== Proteome changes in human U251 glioblastoma cells after 1 µM ALGERNON ==

ALGERNON is a small-molecule inhibitor of the kinase DYRK1A. U251 glioblastoma cells were treated with 1 µM for 72 h and compared with untreated cells by label-free whole-cell proteomics.

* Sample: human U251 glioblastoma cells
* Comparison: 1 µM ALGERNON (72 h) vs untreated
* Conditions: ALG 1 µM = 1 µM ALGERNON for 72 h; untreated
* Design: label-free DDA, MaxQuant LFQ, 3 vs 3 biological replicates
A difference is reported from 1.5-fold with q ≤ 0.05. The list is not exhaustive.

Of 5280 proteins tested, 18 were higher and none lower in “ALG 1 µM” than in “untreated”.

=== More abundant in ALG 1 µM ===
Symbol	Accession	Name	Factor	Replicates agreeing	q
FDFT1	P37268	Squalene synthase	5-fold	3/3	6e-05
LDLR	P01130	Low-density lipoprotein receptor	4.8-fold	3/3	6e-05
HMGCS1	Q01581	Hydroxymethylglutaryl-CoA synthase, cytoplasmic	4.1-fold	3/3	0.0002
SQLE	Q14534	Squalene monooxygenase	2.7-fold	3/3	0.0009
MSMO1	Q15800	Methylsterol monooxygenase 1	2.4-fold	3/3	0.003
SCD	O00767	Stearoyl-CoA desaturase	2.4-fold	3/3	0.02
CRYAB	P02511	Alpha-crystallin B chain	2.3-fold	3/3	0.0001
LPIN1	Q14693	Phosphatidate phosphatase LPIN1	2.3-fold	3/3	0.005
FADS2	O95864	Acyl-CoA 6-desaturase	2-fold	3/3	0.002
CKB	P12277	Creatine kinase B-type	2-fold	3/3	6e-05
IDI1	Q13907	Isopentenyl-diphosphate Delta-isomerase 1	1.9-fold	3/3	0.002
PCDH20	Q8N6Y1	Protocadherin-20	1.8-fold	3/3	0.005
FDPS	P14324	Farnesyl pyrophosphate synthase	1.7-fold	3/3	0.001
CYP51A1	Q16850	Lanosterol 14-alpha demethylase	1.7-fold	3/3	0.03
DHCR24	Q15392	Delta(24)-sterol reductase	1.6-fold	3/3	0.001
MVD	P53602	Diphosphomevalonate decarboxylase	1.6-fold	3/3	0.02
NUDT4B/NUDT4	A0A024RBG1	Diphosphoinositol polyphosphate phosphohydrolase NUDT4B	1.6-fold	3/3	0.04
EBP	Q15125	3-beta-hydroxysteroid-Delta(8),Delta(7)-isomerase	1.5-fold	3/3	0.01

Most of the increased proteins work in cholesterol and fatty-acid synthesis or LDL uptake (FDFT1, LDLR, HMGCS1, SQLE, MSMO1, SCD, FDPS, CYP51A1, MVD), a pattern typical of SREBP activation. No protein fell significantly.